Proteins co-purifying with FLAG-tagged Mta3 from mouse embryonic stem cell nuclear extract

Mta3 is one of three paralogous MTA scaffold proteins of the NuRD chromatin remodelling and deacetylase complex, and is the least abundant of the three in embryonic stem cells. Mta3 was tagged with a FLAG epitope at its endogenous locus in mouse embryonic stem cells and pulled down from nuclear extracts with anti-FLAG beads. Anti-FLAG pull-downs from untagged wild-type cells served as the background control.

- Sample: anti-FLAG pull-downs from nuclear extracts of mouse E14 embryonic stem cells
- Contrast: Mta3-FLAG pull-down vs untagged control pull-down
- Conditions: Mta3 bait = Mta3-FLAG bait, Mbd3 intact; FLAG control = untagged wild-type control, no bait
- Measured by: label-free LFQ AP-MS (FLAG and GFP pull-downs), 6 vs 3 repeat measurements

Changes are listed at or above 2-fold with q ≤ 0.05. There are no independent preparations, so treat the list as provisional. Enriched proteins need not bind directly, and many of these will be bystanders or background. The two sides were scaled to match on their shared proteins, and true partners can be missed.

Of 831 proteins tested, 103 were enriched.

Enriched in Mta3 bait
gene_name,protein,fold,consistent_replicates
Mta3,Metastasis-associated protein MTA3,2100-fold,6/6
Gatad2b,Transcriptional repressor p66-beta,1200-fold,6/6
Gatad2a,Transcriptional repressor p66 alpha,780-fold,6/6
Mta2,Metastasis-associated protein MTA2,500-fold,6/6
Cdk2ap1,Cyclin-dependent kinase 2-associated protein 1,430-fold,6/6
Mbd3,Methyl-CpG-binding domain protein 3,380-fold,6/6
Hdac2,Histone deacetylase 2,320-fold,6/6
Rbbp7,Histone-binding protein RBBP7,180-fold,6/6
Znf296,Zinc finger protein 296,180-fold,6/6
Zmynd8,"Zinc finger, MYND-type containing 8",150-fold,6/6
Atrx,Transcriptional regulator ATRX,150-fold,6/6
Chd4,Chromodomain-helicase-DNA-binding protein 4,150-fold,6/6
Mta1,Metastasis-associated protein MTA1,140-fold,6/6
Sall1,Sal-like protein 1,140-fold,6/6
Znf219,Zinc finger protein 219,120-fold,6/6
Wdr5,WD repeat-containing protein 5,88-fold,6/6
Hdac1,Histone deacetylase 1,86-fold,6/6
Rbbp4,Histone-binding protein RBBP4,72-fold,6/6
Sall4,Sal-like protein 4,44-fold,6/6
Znf687,Zinc finger protein 687,19-fold,6/6
Kpna1,Importin subunit alpha-5,17-fold,6/6
Znf462,Zinc finger protein 462,14-fold,6/6
Amd1/Amd2,S-adenosylmethionine decarboxylase proenzyme 1,13-fold,6/6
Kpna2,Importin subunit alpha-1,9-fold,6/6
Kif23,Kinesin-like protein KIF23,7.5-fold,6/6
Chd7,Chromodomain-helicase-DNA-binding protein 7,7.4-fold,6/6
Surf6,Surfeit locus protein 6,3.3-fold,5/5
Mrpl2,Large ribosomal subunit protein uL2m,3.1-fold,3/3
Cdca2,Cell division cycle-associated protein 2,3.1-fold,6/6
H2ac20/Hist2h2aa1/H2ac21,Histone H2A type 2-C,3.1-fold,6/6
Hspa5,Endoplasmic reticulum chaperone BiP,2.9-fold,6/6
Hspa9,"Stress-70 protein, mitochondrial",2.9-fold,6/6
Skp1,S-phase kinase-associated protein 1,2.9-fold,6/6
Mcm4,DNA replication licensing factor MCM4,2.8-fold,6/6
Csnk2a1,Casein kinase II subunit alpha,2.7-fold,6/6
Plk1,Serine/threonine-protein kinase PLK1,2.7-fold,6/6
Incenp,Inner centromere protein,2.6-fold,3/3
C1qbp,"Complement component 1 Q subcomponent-binding protein, mitochondrial",2.6-fold,6/6
H3c2,Histone H3.2,2.4-fold,6/6
Rbm5,RNA-binding protein 5,2.4-fold,6/6
H4c1,Histone H4,2.3-fold,6/6
Snw1,SNW domain-containing protein 1,2.3-fold,3/3
Cbx3,Chromobox protein homolog 3,2.2-fold,6/6
Dap3,Small ribosomal subunit protein mS29,2.2-fold,6/6
Zbtb10,Zinc finger and BTB domain containing 10,2.2-fold,6/6
Mrpl15,Large ribosomal subunit protein uL15m,2.2-fold,6/6
Hspa8,Heat shock cognate 71 kDa protein,2.2-fold,6/6
Urb1,Nucleolar pre-ribosomal-associated protein 1,2.2-fold,3/3
Mrps2,Small ribosomal subunit protein uS2m,2.2-fold,6/6
Mrps15,Small ribosomal subunit protein uS15m,2.1-fold,5/6
Ndufa4,Cytochrome c oxidase subunit NDUFA4,2.1-fold,6/6
Csnk2b,Casein kinase II subunit beta,2.1-fold,6/6
Mcm2,DNA replication licensing factor MCM2,2.1-fold,6/6
H2bc7/H2bc1/H2bu2,Histone H2B type 1-F/J/L,2.1-fold,6/6
Dek,Protein DEK,2.1-fold,5/5
Pelp1,"Proline-, glutamic acid- and leucine-rich protein 1",2-fold,6/6
Mrps31,Small ribosomal subunit protein mS31,2-fold,6/6
Mrpl41,Large ribosomal subunit protein mL41,2-fold,6/6
Mrpl1,Large ribosomal subunit protein uL1m,2-fold,3/3

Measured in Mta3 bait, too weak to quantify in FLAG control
gene,name,replicates_detected
Mbd2,Methyl-CpG-binding domain protein 2,6/6
Sall3,Sal-like protein 3,6/6
Znf592,Zinc finger protein 592,6/6
Znf532,Zinc finger protein 532,6/6
Zfp512b,Zinc finger protein 512B,6/6
Ccdc71,Coiled-coil domain-containing protein 71,6/6
Chd3,Chromodomain helicase DNA binding protein 3,6/6
Kpna4,Importin subunit alpha-3,6/6
Fbxo11,F-box only protein 11,6/6
Pwwp2a,PWWP domain-containing protein 2A,6/6
Zbtb2,Zinc finger and BTB domain containing 2,6/6
Zbtb7a,Zinc finger and BTB domain-containing protein 7A,6/6
Znf800,Zinc finger protein 800,6/6
Ccdc71l,Coiled-coil domain containing 71 like,6/6
Kpna3,Importin subunit alpha-4,6/6
Daxx,Death domain-associated protein 6,6/6
Naa15,"N-alpha-acetyltransferase 15, NatA auxiliary subunit",6/6
Chd5,Chromodomain-helicase-DNA-binding protein 5,6/6
Nat10,RNA cytidine acetyltransferase,6/6
Zfp462,MKIAA1803 protein,5/6
Bend3,BEN domain-containing protein 3,6/6
Prmt1,Protein arginine N-methyltransferase 1,6/6
Nr0b1,Nuclear receptor subfamily 0 group B member 1,6/6
Mrpl21,Large ribosomal subunit protein bL21m,6/6
Mrpl49,Large ribosomal subunit protein mL49,6/6
Arid5b,AT-rich interactive domain-containing protein 5B,6/6
Dnttip2,Deoxynucleotidyltransferase terminal-interacting protein 2,6/6
Mrpl24,Large ribosomal subunit protein uL24m,6/6
Znf639,Zinc finger protein 639,6/6
Mrpl9,Large ribosomal subunit protein bL9m,6/6
Mrpl23,Large ribosomal subunit protein uL23m,6/6
Mrps6,Small ribosomal subunit protein bS6m,6/6
Mrps18a,Large ribosomal subunit protein mL66,6/6
Znf24,Zinc finger protein 24,6/6
Ints3,Integrator complex subunit 3,6/6
Sall2,Sal-like protein 2,6/6
Ppp2r1a,Serine/threonine-protein phosphatase 2A 65 kDa regulatory subunit A alpha isoform,5/6
Orc2,Origin recognition complex subunit 2,5/6
Mrpl16,Large ribosomal subunit protein uL16m,6/6
Virma,Protein virilizer homolog,5/6
Poldip3,Polymerase delta-interacting protein 3,6/6
Ddx54,ATP-dependent RNA helicase DDX54,6/6
Wdr77,Methylosome protein WDR77,6/6
Coil,Uncharacterized protein,6/6

Mta3 co-purifies with the other two MTA paralogues and with all core NuRD subunits, including Gatad2a/b, Mbd2/3, Cdk2ap1, Hdac1/2, Rbbp4/7 and Chd4. The NuRD-associated zinc finger and SALL proteins (Znf296, Znf219, Zmynd8, Sall1, Sall4) and Wdr5 are also enriched. Atrx is strongly enriched as well. The replicates are repeated pull-downs, three from each nuclear extract preparation, so they mainly reflect technical rather than biological variation.